Title: B2R983 – cDNA, FLJ94267, highly similar to Homo sapiens glutathione S-transferase omega 1 (GSTO1), mRNA, Homo sapiens

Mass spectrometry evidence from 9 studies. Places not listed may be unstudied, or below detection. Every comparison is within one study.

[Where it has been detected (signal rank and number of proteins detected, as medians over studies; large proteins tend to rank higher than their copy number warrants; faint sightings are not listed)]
- gingival fibroblasts (Homo sapiens with Human alphaherpesvirus 1): rank 46 of 5200 (1 study)
- liver perfusate: rank 29 of 170 (1 study)
- coronary artery smooth muscle cells: rank 240 of 3600 (2 studies, 170 to 320)
- hTERT-BJ-5ta fibroblasts: rank 290 of 2300 (1 study)
- craniopharyngioma: rank 480 of 5300 (1 study)
- T2 cells: rank 490 of 4700 (1 study)
- liver microtissues: rank 360 of 1300 (1 study)

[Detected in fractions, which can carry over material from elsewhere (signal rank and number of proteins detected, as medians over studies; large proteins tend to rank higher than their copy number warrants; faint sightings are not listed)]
- RPE-1 cells, culture medium: rank 120 of 410 (1 study)